Title: Membrane-fraction proteome of the brain in young male mice carrying human APOE3 knock-in [1-255 of 3061]

Brain hemispheres from 3-month-old male mice were homogenized and separated into a soluble fraction and a washed membrane pellet. The pellet was analysed by label-free data-independent acquisition. These knock-in mice express human APOE3, the neutral-risk Alzheimer's disease allele, in place of mouse Apoe. The animals came from a heavy-water study of protein turnover.

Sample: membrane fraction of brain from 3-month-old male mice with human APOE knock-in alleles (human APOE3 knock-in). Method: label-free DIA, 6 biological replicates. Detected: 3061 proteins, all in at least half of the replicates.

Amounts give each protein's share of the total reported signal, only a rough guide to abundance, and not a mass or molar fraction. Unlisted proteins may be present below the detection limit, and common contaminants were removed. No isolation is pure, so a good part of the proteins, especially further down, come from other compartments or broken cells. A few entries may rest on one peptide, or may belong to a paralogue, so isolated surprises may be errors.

Gene name,Name,Share (ppm),Usual location
Mbp,Myelin basic protein,25000,myelin membrane and cytoplasm
H4c1,Histone H4,23000,nucleus and chromosome
Plp1,Myelin proteolipid protein,20000,cell membrane and myelin membrane
Atp1a3,Sodium/potassium-transporting ATPase subunit alpha-3,19000,cell membrane
H2bc7,Histone H2B type 1-F/J/L,16000,nucleus and chromosome
Tubb4a,Tubulin beta-4A chain,15000,cytoplasm and cytoskeleton
Tubb3,Tubulin beta-3 chain,14000,cytoplasm and cytoskeleton
Tuba3a,Tubulin alpha-3 chain,14000,cytoplasm and cytoskeleton
H2ac20,Histone H2A type 2-C,13000,nucleus and chromosome
Atp1b1,Sodium/potassium-transporting ATPase subunit beta-1,13000,cell membrane and apical cell membrane
H2ac21,Histone H2A type 2-B,11000,nucleus and chromosome
Atp5f1a,"ATP synthase F(1) complex subunit alpha, mitochondrial",11000,mitochondrion and cell membrane
Atp5f1b,"ATP synthase F(1) complex catalytic subunit beta, mitochondrial",10000,mitochondrion
Atp1a2,Sodium/potassium-transporting ATPase subunit alpha-2,9300,membrane and cell membrane
Slc25a4,ADP/ATP translocase 1,7900,mitochondrion and membrane
Actg1,"Actin, cytoplasmic 2",7900,cytoplasm and cytoskeleton
Camk2a,Calcium/calmodulin-dependent protein kinase type II subunit alpha,7400,cytoplasm and synapse
Slc25a3,Solute carrier family 25 member 3,7100,mitochondrion
Cnp,"2',3'-cyclic-nucleotide 3'-phosphodiesterase",6500,membrane and melanosome
Mtco2,Cytochrome c oxidase subunit 2,6400,mitochondrion
Gnao1,Guanine nucleotide-binding protein G(o) subunit alpha,6300,cell membrane and membrane
Mdh2,"Malate dehydrogenase, mitochondrial",6200,mitochondrion
Actb,"Actin, cytoplasmic 1",5700,cytoplasm and cytoskeleton
Gapdh,Glyceraldehyde-3-phosphate dehydrogenase,5600,cytoplasm and cytosol
Tuba4a,Tubulin alpha-4A chain,5100,cytoplasm and cytoskeleton
Tubb5,Tubulin beta-5 chain,4900,cytoplasm and cytoskeleton
Vdac1,Non-selective voltage-gated ion channel VDAC1,4700,mitochondrion and cell membrane
Atp1a1,Sodium/potassium-transporting ATPase subunit alpha-1,4400,cell membrane and basolateral cell membrane
Slc1a2,Excitatory amino acid transporter 2,4400,cell membrane
Stxbp1,Syntaxin-binding protein 1,4400,cytoplasm and cytosol
Tuba1c,Tubulin alpha-1C chain,4300,cytoplasm and cytoskeleton
Tuba1b,Tubulin alpha-1B chain,4300,cytoplasm and cytoskeleton
Gnai2,Guanine nucleotide-binding protein G(i) subunit alpha-2,4300,cytoplasm and cytoskeleton
Slc25a5,ADP/ATP translocase 2,4200,mitochondrion and membrane
Nefl,Neurofilament light polypeptide,4200,cell projection and axon
Calm1,Calmodulin-1,4200,cytoplasm and cytoskeleton
H1-4,Histone H1.4,4100,nucleus and chromosome
Rab3a,Ras-related protein Rab-3A,4000,cytoplasm and cytosol
Tubb2a,Tubulin beta-2A chain,3900,cytoplasm and cytoskeleton
Thy1,Thy-1 membrane glycoprotein,3900,cell membrane
Hspa8,Heat shock cognate 71 kDa protein,3400,cytoplasm and melanosome
Mog,Myelin-oligodendrocyte glycoprotein,3400,membrane
Ina,Alpha-internexin,3300,
Cox5a,"Cytochrome c oxidase subunit 5A, mitochondrial",3100,mitochondrion
Ndufa4,Cytochrome c oxidase subunit NDUFA4,3100,mitochondrion
Nefm,Neurofilament medium polypeptide,3000,cytoplasm and cytoskeleton
Atp5po,"ATP synthase peripheral stalk subunit OSCP, mitochondrial",3000,mitochondrion
H3-5,Histone H3.3C,2900,nucleus and chromosome
Cs,"Citrate synthase, mitochondrial",2900,mitochondrion
Atp5mf,"ATP synthase F(0) complex subunit f, mitochondrial",2800,mitochondrion
Basp1,Brain acid soluble protein 1,2800,cell membrane and cell projection
Rab3b,Ras-related protein Rab-3B,2800,cell membrane and Golgi
Dnm1,Dynamin-1,2700,cell membrane and membrane
H2az1,Histone H2A.Z,2700,nucleus and chromosome
Ywhae,14-3-3 protein epsilon,2700,nucleus and cytoplasm
Syt1,Synaptotagmin-1,2600,cytoplasmic vesicle and secretory vesicle membrane
Hnrnpa2b1,Heterogeneous nuclear ribonucleoproteins A2/B1,2600,nucleus and nucleoplasm
Cox4i1,"Cytochrome c oxidase subunit 4 isoform 1, mitochondrial",2600,mitochondrion
Stx1b,Syntaxin-1B,2500,membrane
Cox5b,"Cytochrome c oxidase subunit 5B, mitochondrial",2500,mitochondrion
Syp,Synaptophysin,2500,cytoplasmic vesicle and secretory vesicle
Syn1,Synapsin-1,2500,synapse and Golgi
H1-3,Histone H1.3,2400,nucleus and chromosome
Atp5mg,"ATP synthase F(0) complex subunit g, mitochondrial",2400,mitochondrion
Got2,"Aspartate aminotransferase, mitochondrial",2300,mitochondrion and cell membrane
Slc1a3,Excitatory amino acid transporter 1,2300,cell membrane
Hnrnpc,Heterogeneous nuclear ribonucleoproteins C1/C2,2300,nucleus
Vdac2,Non-selective voltage-gated ion channel VDAC2,2300,mitochondrion and membrane
Atp5pb,"ATP synthase peripheral stalk subunit b, mitochondrial",2200,mitochondrion
Eef1a2,Elongation factor 1-alpha 2,2200,endoplasmic reticulum
Cltc,Clathrin heavy chain 1,2100,cytoplasmic vesicle membrane and membrane
Dpysl2,Dihydropyrimidinase-related protein 2,2100,cytoplasm and cytosol
Actbl2,Beta-actin-like protein 2,2100,cytoplasm and cytoskeleton
Hbb-b1,Hemoglobin subunit beta-1,2100,
Vsnl1,Visinin-like protein 1,2100,
Ppia,Peptidyl-prolyl cis-trans isomerase A,2000,cytoplasm and secreted
Gpm6a,Neuronal membrane glycoprotein M6-a,2000,cell membrane and cell projection
Uqcrc2,"Cytochrome b-c1 complex subunit 2, mitochondrial",2000,mitochondrion
Cntn1,Contactin-1,2000,cell membrane
Uqcrc1,"Cytochrome b-c1 complex subunit 1, mitochondrial",2000,mitochondrion
Ckb,Creatine kinase B-type,2000,cytoplasm and cytosol
Aco2,"Aconitate hydratase, mitochondrial",2000,mitochondrion
Hpca,Neuron-specific calcium-binding protein hippocalcin,2000,cytoplasm and cytosol
Syngr3,Synaptogyrin-3,2000,cytoplasmic vesicle and secretory vesicle
Hk1,Hexokinase-1,2000,mitochondrion and cytoplasm
Ywhaz,14-3-3 protein zeta/delta,2000,cytoplasm and melanosome
Sptan1,"Spectrin alpha chain, non-erythrocytic 1",1900,cytoplasm and cytoskeleton
Tubb6,Tubulin beta-6 chain,1900,cytoplasm and cytoskeleton
Mdh1,"Malate dehydrogenase, cytoplasmic",1900,cytoplasm and cytosol
Aldoa,Fructose-bisphosphate aldolase A,1900,cytoplasm and myofibril
Vdac3,Non-selective voltage-gated ion channel VDAC3,1900,mitochondrion and membrane
Atp5f1d,"ATP synthase F(1) complex subunit delta, mitochondrial",1900,mitochondrion
Immt,MICOS complex subunit Mic60,1900,mitochondrion
Cyc1,"Cytochrome c1, heme protein, mitochondrial",1800,mitochondrion
Hspa1l,Heat shock 70 kDa protein 1-like,1800,
Rac1,Ras-related C3 botulinum toxin substrate 1,1800,cell membrane and melanosome
Ndufs1,"NADH-ubiquinone oxidoreductase 75 kDa subunit, mitochondrial",1800,mitochondrion
Acta1,"Actin, alpha skeletal muscle",1800,cytoplasm and cytoskeleton
Snap25,Synaptosomal-associated protein 25,1800,cytoplasm and perinuclear region
Atp6v1b2,"V-type proton ATPase subunit B, brain isoform",1700,apical cell membrane and melanosome
Atp5me,"ATP synthase F(0) complex subunit e, mitochondrial",1700,mitochondrion
Hspe1,"10 kDa heat shock protein, mitochondrial",1700,mitochondrion
Atp6v0a1,V-type proton ATPase 116 kDa subunit a 1,1700,cytoplasmic vesicle and clathrin-coated vesicle membrane
Pdha1,"Pyruvate dehydrogenase E1 component subunit alpha, somatic form, mitochondrial",1700,mitochondrion
Atp5f1c,"ATP synthase F(1) complex subunit gamma, mitochondrial",1700,mitochondrion
Nsf,Vesicle-fusing ATPase,1700,cytoplasm
Pdhb,"Pyruvate dehydrogenase E1 component subunit beta, mitochondrial",1700,mitochondrion
Gnai1,Guanine nucleotide-binding protein G(i) subunit alpha-1,1600,nucleus and cytoplasm
Atp6v1e1,V-type proton ATPase subunit E 1,1600,apical cell membrane and cytoplasmic vesicle
Vamp2,Vesicle-associated membrane protein 2,1600,cytoplasmic vesicle and secretory vesicle
Gnb1,Guanine nucleotide-binding protein G(I)/G(S)/G(T) subunit beta-1,1600,
Ckmt1,"Creatine kinase U-type, mitochondrial",1600,mitochondrion
Rtn3,Reticulon-3,1600,endoplasmic reticulum and Golgi
Septin7,Septin-7,1600,cytoplasm and chromosome
Gnb4,Guanine nucleotide-binding protein subunit beta-4,1500,
Syn2,Synapsin-2,1500,synapse
Cox6b1,Cytochrome c oxidase subunit 6B1,1500,mitochondrion
Atp6v1a,V-type proton ATPase catalytic subunit A,1500,cytoplasm and cytosol
Sptbn1,"Spectrin beta chain, non-erythrocytic 1",1500,cytoplasm and cytoskeleton
Syngr1,Synaptogyrin-1,1500,cytoplasmic vesicle and secretory vesicle
Nptn,Neuroplastin,1500,cell membrane and postsynaptic density
Pkm,Pyruvate kinase PKM,1500,cytoplasm and nucleus
Atp5pd,"ATP synthase peripheral stalk subunit d, mitochondrial",1500,mitochondrion
Dlst,"Dihydrolipoyllysine-residue succinyltransferase component of 2-oxoglutarate dehydrogenase complex, mitochondrial",1500,mitochondrion and nucleus
Ap2m1,AP-2 complex subunit mu,1400,cell membrane and membrane
Atp2b2,Plasma membrane calcium-transporting ATPase 2,1400,cell membrane and apical cell membrane
H1-5,Histone H1.5,1400,nucleus and chromosome
Atp6v0d1,V-type proton ATPase subunit d 1,1400,membrane and lysosome
Idh3a,"Isocitrate dehydrogenase [NAD] subunit alpha, mitochondrial",1400,mitochondrion
Slc25a12,"Electrogenic aspartate/glutamate antiporter SLC25A12, mitochondrial",1400,mitochondrion
Hsp90ab1,Heat shock protein HSP 90-beta,1400,cytoplasm and melanosome
Ncam1,Neural cell adhesion molecule 1,1400,cell membrane
Sirt2,NAD-dependent protein deacetylase sirtuin-2,1400,nucleus and cytoplasm
Slc6a11,Sodium- and chloride-dependent GABA transporter 3,1400,cell membrane
Tubb4b,Tubulin beta-4B chain,1400,cytoplasm and cytoskeleton
Ndufv2,"NADH dehydrogenase [ubiquinone] flavoprotein 2, mitochondrial",1300,mitochondrion
Nefh,Neurofilament heavy polypeptide,1300,cytoplasm and cytoskeleton
Hnrnpa3,Heterogeneous nuclear ribonucleoprotein A3,1300,nucleus
Sfxn3,Sideroflexin-3,1300,mitochondrion
Slc25a11,Mitochondrial 2-oxoglutarate/malate carrier protein,1300,mitochondrion
Ndufa10,"NADH dehydrogenase [ubiquinone] 1 alpha subcomplex subunit 10, mitochondrial",1300,mitochondrion
Rab1a,Ras-related protein Rab-1A,1300,Golgi and endoplasmic reticulum
Gfap,Glial fibrillary acidic protein,1300,cytoplasm
Mag,Myelin-associated glycoprotein,1300,cell membrane and membrane raft
Mapt,Microtubule-associated protein tau,1300,cytoplasm and cytosol
Dlat,"Dihydrolipoyllysine-residue acetyltransferase component of pyruvate dehydrogenase complex, mitochondrial",1300,mitochondrion
Cox6c,Cytochrome c oxidase subunit 6C,1300,mitochondrion
Sod2,"Superoxide dismutase [Mn], mitochondrial",1200,mitochondrion
Ntm,Neurotrimin,1200,cell membrane
Atp4a,Potassium-transporting ATPase alpha chain 1,1200,apical cell membrane
Atp5mk,"ATP synthase F(0) complex subunit k, mitochondrial",1200,mitochondrion
Dld,"Dihydrolipoyl dehydrogenase, mitochondrial",1200,mitochondrion and nucleus
Tppp,Tubulin polymerization-promoting protein,1200,Golgi and cytoplasm
Ppp3ca,Protein phosphatase 3 catalytic subunit alpha,1200,cytoplasm and cell membrane
Hk2,Hexokinase-2,1200,mitochondrion and cytoplasm
Glul,Glutamine synthetase,1200,cytoplasm and cytosol
Uqcrb,Cytochrome b-c1 complex subunit 7,1200,mitochondrion
Ndufs3,"NADH dehydrogenase [ubiquinone] iron-sulfur protein 3, mitochondrial",1100,mitochondrion
Gpm6b,Neuronal membrane glycoprotein M6-b,1100,membrane and cell membrane
Atp2b1,Plasma membrane calcium-transporting ATPase 1,1100,cell membrane and basolateral cell membrane
Atp1b2,Sodium/potassium-transporting ATPase subunit beta-2,1100,cell membrane
Ndufc2,NADH dehydrogenase [ubiquinone] 1 subunit C2,1100,mitochondrion
Napb,Beta-soluble NSF attachment protein,1100,membrane
Sdhb,"Succinate dehydrogenase [ubiquinone] iron-sulfur subunit, mitochondrial",1100,mitochondrion
Omg,Oligodendrocyte-myelin glycoprotein,1100,cell membrane
Glud1,"Glutamate dehydrogenase 1, mitochondrial",1100,mitochondrion and endoplasmic reticulum
Macroh2a1,Core histone macro-H2A.1,1100,nucleus and chromosome
Cadm3,Cell adhesion molecule 3,1100,cell membrane and cell junction
Ndufb10,NADH dehydrogenase [ubiquinone] 1 beta subcomplex subunit 10,1000,mitochondrion
Vim,Vimentin,1000,cytoplasm and cytoskeleton
Anxa11,Annexin A11,1000,cytoplasm and melanosome
Ap2a2,AP-2 complex subunit alpha-2,1000,cell membrane and membrane
Hspd1,"60 kDa heat shock protein, mitochondrial",1000,mitochondrion
Atp1a4,Sodium/potassium-transporting ATPase subunit alpha-4,1000,cell membrane
H3c2,Histone H3.2,1000,nucleus and chromosome
Cyb5b,Cytochrome b5 type B,1000,mitochondrion
Map6,Microtubule-associated protein 6,1000,cytoplasm and cytoskeleton
Prdx5,"Peroxiredoxin-5, mitochondrial",1000,mitochondrion and cytoplasm
Ndufa13,NADH dehydrogenase [ubiquinone] 1 alpha subcomplex subunit 13,990,mitochondrion and nucleus
Bdh1,"D-beta-hydroxybutyrate dehydrogenase, mitochondrial",990,mitochondrion
Camk2b,Calcium/calmodulin-dependent protein kinase type II subunit beta,970,cytoplasm and cytoskeleton
Ndufa9,"NADH dehydrogenase [ubiquinone] 1 alpha subcomplex subunit 9, mitochondrial",960,mitochondrion
Tagln3,Transgelin-3,960,
Septin4,Septin-4,960,cytoplasm and cell projection
Ldhb,L-lactate dehydrogenase B chain,960,cytoplasm and mitochondrion
Septin3,Neuronal-specific septin-3,940,cytoplasm and cytoskeleton
Synrg,Synergin gamma,930,cytoplasm and cytosol
Slc3a2,Amino acid transporter heavy chain SLC3A2,930,apical cell membrane and cell membrane
Map1b,Microtubule-associated protein 1B,930,cytoplasm and cytoskeleton
Hnrnpk,Heterogeneous nuclear ribonucleoprotein K,930,cytoplasm and nucleus
Ndufb8,"NADH dehydrogenase [ubiquinone] 1 beta subcomplex subunit 8, mitochondrial",930,mitochondrion
Auh,"Methylglutaconyl-CoA hydratase, mitochondrial",930,mitochondrion
Ywhag,14-3-3 protein gamma,920,cytoplasm and cytosol
Uqcrfs1,"Cytochrome b-c1 complex subunit Rieske, mitochondrial",900,mitochondrion
Mal2,Protein MAL2,890,cell membrane and apical cell membrane
Atp12a,Potassium-transporting ATPase alpha chain 2,890,apical cell membrane
Ndufb11,"NADH dehydrogenase [ubiquinone] 1 beta subcomplex subunit 11, mitochondrial",890,mitochondrion
Map1lc3a,Microtubule-associated protein 1 light chain 3 alpha,880,endomembrane system and cytoplasmic vesicle
Pclo,Protein piccolo,880,presynaptic active zone
Ndufa7,NADH dehydrogenase [ubiquinone] 1 alpha subcomplex subunit 7,880,mitochondrion
Atp6v1b1,"V-type proton ATPase subunit B, kidney isoform",870,apical cell membrane and basolateral cell membrane
Ndufb5,"NADH dehydrogenase [ubiquinone] 1 beta subcomplex subunit 5, mitochondrial",870,mitochondrion
Vcp,Transitional endoplasmic reticulum ATPase,860,cytoplasm and cytosol
Uqcrq,Cytochrome b-c1 complex subunit 8,850,mitochondrion
Dpysl3,Dihydropyrimidinase-related protein 3,840,cytoplasm and cell projection
Ndufs7,"NADH dehydrogenase [ubiquinone] iron-sulfur protein 7, mitochondrial",840,mitochondrion
Uqcr10,Cytochrome b-c1 complex subunit 9,840,mitochondrion
Ap2a1,AP-2 complex subunit alpha-1,830,cell membrane and membrane
Slc6a1,Sodium- and chloride-dependent GABA transporter 1,820,cell membrane and presynapse
Rtn1,Reticulon-1,820,endoplasmic reticulum and Golgi
Septin5,Septin-5,820,cytoplasm and cytoskeleton
Eno1,Alpha-enolase,820,cytoplasm and cell membrane
Slc12a5,Solute carrier family 12 member 5,820,cell membrane and cell projection
Rab10,Ras-related protein Rab-10,810,cytoplasmic vesicle membrane and Golgi
Dnm3,Dynamin-3,810,cytoplasm and cytoskeleton
Phb1,Prohibitin 1,810,mitochondrion and nucleus
H1-0,Histone H1.0,800,nucleus and chromosome
Actn1,Alpha-actinin-1,800,cytoplasm and cytoskeleton
Ndufa12,NADH dehydrogenase [ubiquinone] 1 alpha subcomplex subunit 12,800,mitochondrion
Sdha,"Succinate dehydrogenase [ubiquinone] flavoprotein subunit, mitochondrial",800,mitochondrion
Cisd1,CDGSH iron-sulfur domain-containing protein 1,790,mitochondrion
Cycs,"Cytochrome c, somatic",790,mitochondrion
Hspa9,"Stress-70 protein, mitochondrial",780,mitochondrion and nucleus
Ndufa8,NADH dehydrogenase [ubiquinone] 1 alpha subcomplex subunit 8,780,mitochondrion
Capza2,F-actin-capping protein subunit alpha-2,770,
Ogdh,2-oxoglutarate dehydrogenase complex component E1,770,mitochondrion and nucleus
Ap2b1,AP-2 complex subunit beta,770,cell membrane and membrane
Map1a,Microtubule-associated protein 1A,760,cytoplasm and cytoskeleton
Hba,Hemoglobin subunit alpha,760,
Cd47,Leukocyte surface antigen CD47,760,cell membrane
Rtn4,Reticulon-4,750,endoplasmic reticulum and cell membrane
Pbrm1,Protein polybromo-1,750,nucleus
Sv2a,Synaptic vesicle glycoprotein 2A,750,presynapse and cytoplasmic vesicle
Abat,"4-aminobutyrate aminotransferase, mitochondrial",740,mitochondrion
Ndufa2,NADH dehydrogenase [ubiquinone] 1 alpha subcomplex subunit 2,740,mitochondrion
Ndufs2,"NADH dehydrogenase [ubiquinone] iron-sulfur protein 2, mitochondrial",740,mitochondrion
Ank2,Ankyrin-2,730,cytoplasm and cytoskeleton
Slc4a4,Electrogenic sodium bicarbonate cotransporter 1,730,basolateral cell membrane and cell membrane
Pura,Transcriptional activator protein Pur-alpha,730,nucleus
Ndufb4,NADH dehydrogenase [ubiquinone] 1 beta subcomplex subunit 4,730,mitochondrion
Tnr,Tenascin-R,730,secreted and extracellular space
Hnrnpa1,Heterogeneous nuclear ribonucleoprotein A1,730,nucleus and cytoplasm
Dpysl4,Dihydropyrimidinase-related protein 4,730,cytoplasm
Map2,Microtubule-associated protein 2,720,cytoplasm and cytoskeleton
Trio,Triple functional domain protein,720,cytoplasm and cell projection
Phb2,Prohibitin-2,720,mitochondrion and cytoplasm
Bcas1,Breast carcinoma-amplified sequence 1 homolog,710,cytoplasm
Gna11,Guanine nucleotide-binding protein subunit alpha-11,710,cell membrane and cytoplasm
Ndufb6,NADH dehydrogenase [ubiquinone] 1 beta subcomplex subunit 6,700,mitochondrion
Arpc4,Actin-related protein 2/3 complex subunit 4,700,cytoplasm and cytoskeleton
Plpp3,Phospholipid phosphatase 3,690,cell membrane and basolateral cell membrane
Hsp90aa1,Heat shock protein HSP 90-alpha,690,nucleus and cytoplasm
Sncb,Beta-synuclein,690,cytoplasm
Ywhaq,14-3-3 protein theta,680,cytoplasm
Srsf3,Serine/arginine-rich splicing factor 3,680,nucleus and cytoplasm

The most abundant proteins are myelin components, Na+/K+-ATPase subunits, tubulins and mitochondrial respiratory and transport proteins, together with synaptic proteins such as syntaxin-binding protein 1 and Rab3A. Histones also rank high, so the crude membrane pellet also contains nuclear material.